# Macaca fascicularis SLC25A3 – Solute carrier family 25 member 3

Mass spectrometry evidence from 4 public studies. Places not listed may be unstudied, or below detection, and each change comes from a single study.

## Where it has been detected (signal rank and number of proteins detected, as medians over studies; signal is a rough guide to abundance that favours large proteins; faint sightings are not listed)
- cerebral cortex: no. 250 of 5300 (1 study)
- spinal cord: no. 300 of 5200 (1 study)
- liver: no. 320 of 4300 (1 study)
- sperm: no. 540 of 1500 (1 study)

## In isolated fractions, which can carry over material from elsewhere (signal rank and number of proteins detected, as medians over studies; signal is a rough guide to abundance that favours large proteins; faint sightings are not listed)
- cerebral cortex, synaptosomes: no. 300 of 7900 (1 study)